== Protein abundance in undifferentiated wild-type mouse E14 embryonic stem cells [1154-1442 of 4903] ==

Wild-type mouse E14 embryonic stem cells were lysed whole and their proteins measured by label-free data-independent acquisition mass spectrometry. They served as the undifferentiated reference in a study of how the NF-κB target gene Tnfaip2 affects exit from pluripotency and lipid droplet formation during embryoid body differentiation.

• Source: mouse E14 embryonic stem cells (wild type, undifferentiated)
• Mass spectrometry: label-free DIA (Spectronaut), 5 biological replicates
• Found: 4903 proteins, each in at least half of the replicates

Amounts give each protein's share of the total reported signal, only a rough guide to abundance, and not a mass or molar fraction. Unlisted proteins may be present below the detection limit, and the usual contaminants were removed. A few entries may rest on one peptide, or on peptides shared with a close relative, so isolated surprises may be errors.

rank	gene	accession	name	share (ppm)
1154	Ebna1bp2	Q9D903	Probable rRNA-processing protein EBP2	110
1155	Tsn	Q62348	Translin	110
1156	Plaa	P27612	Phospholipase A-2-activating protein	110
1157	RTRAF	Q9CQE8	RNA transcription, translation and transport factor protein	110
1158	Csrp2	P97314	Cysteine and glycine-rich protein 2	110
1159	Xpo7	Q9EPK7	Exportin-7	110
1160	Usp39	Q3TIX9	Ubiquitin carboxyl-terminal hydrolase 39	110
1161	Ssr4	Q62186	Translocon-associated protein subunit delta	110
1162	Psph	Q99LS3	Phosphoserine phosphatase	110
1163	Myh14	Q6URW6	Myosin-14	110
1164	Dohh	Q99LN9	Deoxyhypusine hydroxylase	110
1165	Kif22	Q3V300	Kinesin-like protein KIF22	110
1166	Pnn	O35691	Pinin	110
1167	Ric8a	Q3TIR3	Chaperone Ric-8A	100
1168	Ppih	Q9D868	Peptidyl-prolyl cis-trans isomerase H	100
1169	Elac2	Q80Y81	Zinc phosphodiesterase ELAC protein 2	100
1170	Cops5	O35864	COP9 signalosome complex subunit 5	100
1171	Gstp1	P19157	Glutathione S-transferase P 1	100
1172	Lman2	Q9DBH5	Vesicular integral-membrane protein VIP36	100
1173	Pecam1	Q08481	Platelet endothelial cell adhesion molecule	100
1174	Clta	O08585	Clathrin light chain A	100
1175	Itgb6	Q9Z0T9	Integrin beta-6	100
1176	Gfm1	Q8K0D5	Elongation factor G, mitochondrial	100
1177	Gmfb	Q9CQI3	Glia maturation factor beta	100
1178	Samm50	Q8BGH2	Sorting and assembly machinery component 50 homolog	100
1179	Emsy	Q8BMB0	BRCA2-interacting transcriptional repressor EMSY	100
1180	Map4k5	Q8BPM2	Mitogen-activated protein kinase kinase kinase kinase 5	100
1181	Usp9x	P70398	Ubiquitin carboxyl-terminal hydrolase 9X	100
1182	Ifitm2	Q99J93	Interferon-induced transmembrane protein 2	100
1183	Imp4	Q8VHZ7	U3 small nucleolar ribonucleoprotein protein IMP4	100
1184	Ndufv2	Q9D6J6	NADH dehydrogenase [ubiquinone] flavoprotein 2, mitochondrial	100
1185	Mesd	Q9ERE7	LRP chaperone MESD	100
1186	Nip7	Q9CXK8	60S ribosome subunit biogenesis protein NIP7 homolog	100
1187	Mpdu1	Q9R0Q9	Mannose-P-dolichol utilization defect 1 protein	100
1188	Septin11	Q8C1B7	Septin-11	100
1189	Uck2	Q99PM9	Uridine-cytidine kinase 2	100
1190	Ap2b1	Q9DBG3	AP-2 complex subunit beta	100
1191	Sdhb	Q9CQA3	Succinate dehydrogenase [ubiquinone] iron-sulfur subunit, mitochondrial	100
1192	Supt4h1a/Supt4h1b	P63271	Transcription elongation factor SPT4-A	100
1193	Eif3m	Q99JX4	Eukaryotic translation initiation factor 3 subunit M	100
1194	Phf5a	P83870	PHD finger-like domain-containing protein 5A	100
1195	Rpl37a	P61514	Large ribosomal subunit protein eL43	100
1196	Map1s	Q8C052	Microtubule-associated protein 1S	100
1197	Tpm4	Q6IRU2	Tropomyosin alpha-4 chain	100
1198	Bcas2	Q9D287	Pre-mRNA-splicing factor SPF27	100
1199	Ect2	Q07139	Protein ECT2	100
1200	Prkar1a	Q9DBC7	cAMP-dependent protein kinase type I-alpha regulatory subunit	100
1201	Cyrib	Q921M7	CYFIP-related Rac1 interactor B	100
1202	Ik	Q9Z1M8	Protein Red	100
1203	Ufm1	P61961	Ubiquitin-fold modifier 1	100
1204	Tbl3	Q8C4J7	Transducin beta-like protein 3	100
1205	Wdr3	Q8BHB4	WD repeat-containing protein 3	100
1206	Kifc1	Q9QWT9	Kinesin-like protein KIFC1	100
1207	Eif4ebp1	Q60876	Eukaryotic translation initiation factor 4E-binding protein 1	100
1208	Rab10	P61027	Ras-related protein Rab-10	99
1209	Lsm12	Q9D0R8	Protein LSM12	99
1210	Rpa2	Q62193	Replication protein A 32 kDa subunit	99
1211	Clpp	O88696	ATP-dependent Clp protease proteolytic subunit, mitochondrial	99
1212	Utp15	Q8C7V3	U3 small nucleolar RNA-associated protein 15 homolog	99
1213	Snx2	Q9CWK8	Sorting nexin-2	98
1214	Mvb12a	Q78HU3	Multivesicular body subunit 12A	98
1215	Ctu1	Q99J10	Cytoplasmic tRNA 2-thiolation protein 1	98
1216	Vat1	Q62465	Synaptic vesicle membrane protein VAT-1 homolog	98
1217	Ccar1	Q8CH18	Cell division cycle and apoptosis regulator protein 1	98
1218	Bckdha	P50136	2-oxoisovalerate dehydrogenase subunit alpha, mitochondrial	98
1219	Ptpa	P58389	Serine/threonine-protein phosphatase 2A activator	98
1220	Csnk1a1	Q8BK63	Casein kinase I isoform alpha	98
1221	Plk1	Q07832	Serine/threonine-protein kinase PLK1	98
1222	Wbp11	Q923D5	WW domain-binding protein 11	98
1223	Ogt	Q8CGY8	UDP-N-acetylglucosamine--peptide N-acetylglucosaminyltransferase 110 kDa subunit	98
1224	Armc10	Q9D0L7	Armadillo repeat-containing protein 10	98
1225	Ddx56	Q9D0R4	Probable ATP-dependent RNA helicase DDX56	97
1226	Me2	Q99KE1	NAD-dependent malic enzyme, mitochondrial	97
1227	Kat7	Q5SVQ0	Histone acetyltransferase KAT7	97
1228	Mak16	Q8BGS0	Protein MAK16 homolog	97
1229	Lrrc7	Q80TE7	Leucine-rich repeat-containing protein 7	97
1230	Tjp2	Q9Z0U1	Tight junction protein 2	97
1231	Prpf40a	Q9R1C7	Pre-mRNA-processing factor 40 homolog A	97
1232	Aldh9a1	Q9JLJ2	4-trimethylaminobutyraldehyde dehydrogenase	97
1233	Frg1	P97376	Protein FRG1	97
1234	Mcam	Q8R2Y2	Cell surface glycoprotein MUC18	97
1235	Nup43	P59235	Nucleoporin Nup43	97
1236	Nmt2	O70311	Glycylpeptide N-tetradecanoyltransferase 2	96
1237	Ppp4c	P97470	Serine/threonine-protein phosphatase 4 catalytic subunit	96
1238	Las1l	A2BE28	Ribosomal biogenesis protein LAS1L	96
1239	Rfc3	Q8R323	Replication factor C subunit 3	96
1240	Zfp57	Q8C6P8	Zinc finger protein 57	96
1241	Arhgap1	Q5FWK3	Rho GTPase-activating protein 1	96
1242	Nif3l1	Q9EQ80	NIF3-like protein 1	96
1243	Sox2	P48432	Transcription factor SOX-2	96
1244	Cmpk1	Q9DBP5	UMP-CMP kinase	96
1245	Hspbap1	Q8BK58	HSPB1-associated protein 1	96
1246	Ccnb1	P24860	G2/mitotic-specific cyclin-B1	96
1247	Cluh	Q5SW19	Clustered mitochondria protein homolog	96
1248	Elp1	Q7TT37	Elongator complex protein 1	96
1249	Ccdc12	Q8R344	Coiled-coil domain-containing protein 12	96
1250	Chmp4b	Q9D8B3	Charged multivesicular body protein 4b	96
1251	Arhgef1	Q61210	Rho guanine nucleotide exchange factor 1	95
1252	Rbpms2	Q8VC52	RNA-binding protein with multiple splicing 2	95
1253	Tcof1	O08784	Treacle protein	95
1254	Cstf2	Q8BIQ5	Cleavage stimulation factor subunit 2	95
1255	Ash2l	Q91X20	Set1/Ash2 histone methyltransferase complex subunit ASH2	95
1256	Naa25	Q8BWZ3	N-alpha-acetyltransferase 25, NatB auxiliary subunit	94
1257	Baz1b	Q9Z277	Tyrosine-protein kinase BAZ1B	94
1258	Hdlbp	Q8VDJ3	Vigilin	94
1259	Crkl	P47941	Crk-like protein	94
1260	Ubl5	Q9EPV8	Ubiquitin-like protein 5	94
1261	Pih1d1	Q9CQJ2	PIH1 domain-containing protein 1	94
1262	Cherp	Q8CGZ0	Calcium homeostasis endoplasmic reticulum protein	94
1263	Sfxn1	Q99JR1	Sideroflexin-1	94
1264	Plekhf1	Q3TB82	Pleckstrin homology domain-containing family F member 1	94
1265	Nras	P08556	GTPase NRas	94
1266	Anln	Q8K298	Anillin	93
1267	G6pdx	Q00612	Glucose-6-phosphate 1-dehydrogenase X	93
1268	Fam162a	Q9D6U8	Protein FAM162A	93
1269	Bag6	Q9Z1R2	Large proline-rich protein BAG6	93
1270	Sord	Q64442	Sorbitol dehydrogenase	93
1271	Sf3b4	Q8QZY9	Splicing factor 3B subunit 4	93
1272	Larp1	Q6ZQ58	La-related protein 1	93
1273	Dcakd	Q8BHC4	Dephospho-CoA kinase domain-containing protein	93
1274	Ube2s	Q921J4	Ubiquitin-conjugating enzyme E2 S	93
1275	Ppwd1	Q8CEC6	Peptidylprolyl isomerase domain and WD repeat-containing protein 1	93
1276	Eny2	Q9JIX0	Transcription and mRNA export factor ENY2	93
1277	Letm1	Q9Z2I0	Mitochondrial proton/calcium exchanger protein	93
1278	Dynlrb1	P62627	Dynein light chain roadblock-type 1	93
1279	Bccip	Q9CWI3	BRCA2 and CDKN1A-interacting protein	93
1280	Ptk7	Q8BKG3	Inactive tyrosine-protein kinase 7	92
1281	Trim23	Q8BGX0	E3 ubiquitin-protein ligase TRIM23	92
1282	Rpp14	Q9CQH8	Ribonuclease P protein subunit p14	92
1283	Mapk3	Q63844	Mitogen-activated protein kinase 3	92
1284	Prc1	Q99K43	Protein regulator of cytokinesis 1	92
1285	Sephs1	Q8BH69	Selenide, water dikinase 1	92
1286	Wdhd1	P59328	WD repeat and HMG-box DNA-binding protein 1	92
1287	Swi5	Q8K3D3	DNA repair protein SWI5 homolog	92
1288	Pfdn5	Q9WU28	Prefoldin subunit 5	91
1289	Cdc34	Q8CFI2	Ubiquitin-conjugating enzyme E2 R1	91
1290	Rbx1	P62878	E3 ubiquitin-protein ligase RBX1	91
1291	Luc7l	Q9CYI4	Putative RNA-binding protein Luc7-like 1	91
1292	Ppp4r3a	Q6P2K6	Serine/threonine-protein phosphatase 4 regulatory subunit 3A	91
1293	Lrrc47	Q505F5	Leucine-rich repeat-containing protein 47	91
1294	Irf2bpl	Q8K3X4	Probable E3 ubiquitin-protein ligase IRF2BPL	91
1295	Bcam	Q9R069	Basal cell adhesion molecule	91
1296	Tbcd	Q8BYA0	Tubulin-specific chaperone D	91
1297	Surf6	P70279	Surfeit locus protein 6	91
1298	Rnf2	Q9CQJ4	E3 ubiquitin-protein ligase RING2	91
1299	Nup35	Q8R4R6	Nucleoporin NUP35	90
1300	Abcc1	O35379	Multidrug resistance-associated protein 1	90
1301	Smarcb1	Q9Z0H3	SWI/SNF-related matrix-associated actin-dependent regulator of chromatin subfamily B member 1	90
1302	Snx3	O70492	Sorting nexin-3	90
1303	Plpbp	Q9Z2Y8	Pyridoxal phosphate homeostasis protein	90
1304	Nup214	Q80U93	Nuclear pore complex protein Nup214	90
1305	Nop10	Q9CQS2	H/ACA ribonucleoprotein complex subunit 3	90
1306	Ncapd2	Q8K2Z4	Condensin complex subunit 1	90
1307	Cops8	Q8VBV7	COP9 signalosome complex subunit 8	90
1308	Chchd3	Q9CRB9	MICOS complex subunit Mic19	90
1309	Acp6	Q8BP40	Lysophosphatidic acid phosphatase type 6	90
1310	Slc16a1	P53986	Monocarboxylate transporter 1	90
1311	Rala	P63321	Ras-related protein Ral-A	90
1312	Fam169a	Q5XG69	Soluble lamin-associated protein of 75 kDa	89
1313	Nvl	Q9DBY8	Nuclear valosin-containing protein-like	89
1314	Vcan	Q62059	Versican core protein	89
1315	Rbm34	Q8C5L7	RNA-binding protein 34	89
1316	Eif2b5	Q8CHW4	Translation initiation factor eIF2B subunit epsilon	89
1317	Kif11	Q6P9P6	Kinesin-like protein KIF11	89
1318	Rrp15	Q9CYX7	RRP15-like protein	89
1319	Clptm1	Q8VBZ3	Putative lipid scramblase CLPTM1	89
1320	Naa10	Q9QY36	N-alpha-acetyltransferase 10	89
1321	Cebpz	P53569	CCAAT/enhancer-binding protein zeta	89
1322	Rnh1	Q91VI7	Ribonuclease inhibitor	89
1323	Cdk9	Q99J95	Cyclin-dependent kinase 9	89
1324	Ap2s1	P62743	AP-2 complex subunit sigma	88
1325	Rsu1	Q01730	Ras suppressor protein 1	88
1326	Nmd3	Q99L48	60S ribosomal export protein NMD3	88
1327	Tpp2	Q64514	Tripeptidyl-peptidase 2	88
1328	Septin9	Q80UG5	Septin-9	88
1329	Snrpc	Q62241	U1 small nuclear ribonucleoprotein C	88
1330	Rrp1	P56183	Ribosomal RNA processing protein 1 homolog A	88
1331	Noc4l	Q8BHY2	Nucleolar complex protein 4 homolog	88
1332	Ubqln4	Q99NB8	Ubiquilin-4	88
1333	Thumpd1	Q99J36	THUMP domain-containing protein 1	88
1334	Nup133	Q8R0G9	Nuclear pore complex protein Nup133	88
1335	Arid1a	A2BH40	AT-rich interactive domain-containing protein 1A	88
1336	Supt5h	O55201	Transcription elongation factor SPT5	88
1337	Smchd1	Q6P5D8	Structural maintenance of chromosomes flexible hinge domain-containing protein 1	87
1338	Gpd2	Q64521	Glycerol-3-phosphate dehydrogenase, mitochondrial	87
1339	Drg2	Q9QXB9	Developmentally-regulated GTP-binding protein 2	87
1340	Srp68	Q8BMA6	Signal recognition particle subunit SRP68	87
1341	Copg1	Q9QZE5	Coatomer subunit gamma-1	87
1342	Gtf2e1	Q9D0D5	General transcription factor IIE subunit 1	87
1343	Vps26b	Q8C0E2	Vacuolar protein sorting-associated protein 26B	87
1344	Cul2	Q9D4H8	Cullin-2	87
1345	Pafah1b1	P63005	Platelet-activating factor acetylhydrolase IB subunit beta	87
1346	Cops6	O88545	COP9 signalosome complex subunit 6	87
1347	Stard4	Q99JV5	StAR-related lipid transfer protein 4	87
1348	Snx5	Q9D8U8	Sorting nexin-5	87
1349	Rab1b	Q9D1G1	Ras-related protein Rab-1B	87
1350	Nol11	Q8BJW5	Nucleolar protein 11	86
1351	Fkbp5	Q64378	Peptidyl-prolyl cis-trans isomerase FKBP5	86
1352	Morf4l1	P60762	Mortality factor 4-like protein 1	86
1353	Wdr45b	Q9CR39	WD repeat domain phosphoinositide-interacting protein 3	86
1354	Copb1	Q9JIF7	Coatomer subunit beta	86
1355	Arf6	P62331	ADP-ribosylation factor 6	86
1356	Polr2l	P62876	DNA-directed RNA polymerases I, II, and III subunit RPABC5	86
1357	Vbp1	P61759	Prefoldin subunit 3	86
1358	Txndc9	Q9CQ79	Thioredoxin domain-containing protein 9	86
1359	Ankrd17	Q99NH0	Ankyrin repeat domain-containing protein 17	86
1360	Anxa7	Q07076	Annexin A7	85
1361	Colgalt1	Q8K297	Procollagen galactosyltransferase 1	85
1362	Atp6v1e1	P50518	V-type proton ATPase subunit E 1	85
1363	Itga6	Q61739	Integrin alpha-6	85
1364	Cops2	P61202	COP9 signalosome complex subunit 2	85
1365	Ncbp2	Q9CQ49	Nuclear cap-binding protein subunit 2	85
1366	Plrg1	Q922V4	Pleiotropic regulator 1	85
1367	Xpo5	Q924C1	Exportin-5	85
1368	Nynrin	Q5DTZ0	Protein NYNRIN	85
1369	Paf1	Q8K2T8	RNA polymerase II-associated factor 1 homolog	85
1370	Nfu1	Q9QZ23	NFU1 iron-sulfur cluster scaffold homolog, mitochondrial	85
1371	Vcl	Q64727	Vinculin	85
1372	Gemin5	Q8BX17	Gem-associated protein 5	85
1373	Cpne3	Q8BT60	Copine-3	85
1374	Emd	O08579	Emerin	84
1375	Ptrhd1	D3Z4S3	Putative peptidyl-tRNA hydrolase PTRHD1	84
1376	Fam136a	Q9CR98	Protein FAM136A	84
1377	Hm13	Q9D8V0	Signal peptide peptidase	84
1378	Arl1	P61211	ADP-ribosylation factor-like protein 1	84
1379	Polr2h	Q923G2	DNA-directed RNA polymerases I, II, and III subunit RPABC3	84
1380	Lamp1	P11438	Lysosome-associated membrane glycoprotein 1	84
1381	Polr1c	P52432	DNA-directed RNA polymerases I and III subunit RPAC1	84
1382	Nufip2	Q5F2E7	FMR1-interacting protein NUFIP2	84
1383	Fkbp10	Q61576	Peptidyl-prolyl cis-trans isomerase FKBP10	84
1384	Tmco1	Q921L3	Calcium load-activated calcium channel	84
1385	Tmem33	Q9CR67	Transmembrane protein 33	84
1386	Hsbp1	Q9CQZ1	Heat shock factor-binding protein 1	84
1387	Skt	A2AQ25	Sickle tail protein	84
1388	Ptcd3	Q14C51	Small ribosomal subunit protein mS39	83
1389	Smpd4	Q6ZPR5	Sphingomyelin phosphodiesterase 4	83
1390	Huwe1	Q7TMY8	E3 ubiquitin-protein ligase HUWE1	83
1391	Polr1a	O35134	DNA-directed RNA polymerase I subunit RPA1	83
1392	Rps29	P62274	Small ribosomal subunit protein uS14	83
1393	Cdh1	P09803	Cadherin-1	83
1394	Ufd1	P70362	Ubiquitin recognition factor in ER-associated degradation protein 1	83
1395	Srpk2	O54781	SRSF protein kinase 2	83
1396	Serping1	P97290	Plasma protease C1 inhibitor	83
1397	Fam98b	Q80VD1	Protein FAM98B	83
1398	Ndufs3	Q9DCT2	NADH dehydrogenase [ubiquinone] iron-sulfur protein 3, mitochondrial	83
1399	Gtf2f2	Q8R0A0	General transcription factor IIF subunit 2	83
1400	Actr1b	Q8R5C5	Beta-centractin	83
1401	Sec23b	Q9D662	Protein transport protein Sec23B	82
1402	Lsm5	P62322	U6 snRNA-associated Sm-like protein LSm5	82
1403	Nsf	P46460	Vesicle-fusing ATPase	82
1404	Morf4l2	Q9R0Q4	Mortality factor 4-like protein 2	82
1405	Pgp	Q8CHP8	Glycerol-3-phosphate phosphatase	82
1406	Atp6v1h	Q8BVE3	V-type proton ATPase subunit H	82
1407	Tex10	Q3URQ0	Testis-expressed protein 10	82
1408	Sec23ip	Q6NZC7	SEC23-interacting protein	82
1409	Paip2	Q9D6V8	Polyadenylate-binding protein-interacting protein 2	82
1410	Oxr1	Q4KMM3	Oxidation resistance protein 1	82
1411	Enoph1	Q8BGB7	Enolase-phosphatase E1	81
1412	Cd2bp2	Q9CWK3	CD2 antigen cytoplasmic tail-binding protein 2	81
1413	Ndufb5	Q9CQH3	NADH dehydrogenase [ubiquinone] 1 beta subcomplex subunit 5, mitochondrial	81
1414	Fkbp8	O35465	Peptidyl-prolyl cis-trans isomerase FKBP8	81
1415	Slc25a11	Q9CR62	Mitochondrial 2-oxoglutarate/malate carrier protein	81
1416	Psmg1	Q9JK23	Proteasome assembly chaperone 1	81
1417	Pmm1	O35621	Phosphomannomutase 1	81
1418	Srp54	P14576	Signal recognition particle subunit SRP54	81
1419	Scaf8	Q6DID3	SR-related and CTD-associated factor 8	81
1420	Prpsap1	Q9D0M1	Phosphoribosyl pyrophosphate synthase-associated protein 1	81
1421	Supt6h	Q62383	Transcription elongation factor SPT6	81
1422	Iap	P03975	IgE-binding protein	81
1423	Cdk11b	P24788	Cyclin-dependent kinase 11B	80
1424	Tm9sf2	P58021	Transmembrane 9 superfamily member 2	80
1425	Metap2	O08663	Methionine aminopeptidase 2	80
1426	Bub1b	Q9Z1S0	Mitotic checkpoint serine/threonine-protein kinase BUB1 beta	80
1427	Nup88	Q8CEC0	Nuclear pore complex protein Nup88	80
1428	Grwd1	Q810D6	Glutamate-rich WD repeat-containing protein 1	80
1429	Dnm1l	Q8K1M6	Dynamin-1-like protein	80
1430	Urod	P70697	Uroporphyrinogen decarboxylase	80
1431	Utp14a	Q640M1	U3 small nucleolar RNA-associated protein 14 homolog A	80
1432	Cyfip1	Q7TMB8	Cytoplasmic FMR1-interacting protein 1	80
1433	Wdr74	Q8VCG3	WD repeat-containing protein 74	80
1434	Fkbp9	Q9Z247	Peptidyl-prolyl cis-trans isomerase FKBP9	80
1435	Lmna	P48678	Prelamin-A/C	80
1436	Sec31a	Q3UPL0	Protein transport protein Sec31A	80
1437	Alpl	P09242	Alkaline phosphatase, tissue-nonspecific isozyme	80
1438	Cops7a	Q9CZ04	COP9 signalosome complex subunit 7a	80
1439	Luc7l3	Q5SUF2	Luc7-like protein 3	80
1440	Ndufs6	P52503	NADH dehydrogenase [ubiquinone] iron-sulfur protein 6, mitochondrial	80
1441	Poldip3	Q8BG81	Polymerase delta-interacting protein 3	79
1442	Mrfap1	Q9CQL7	MORF4 family-associated protein 1	79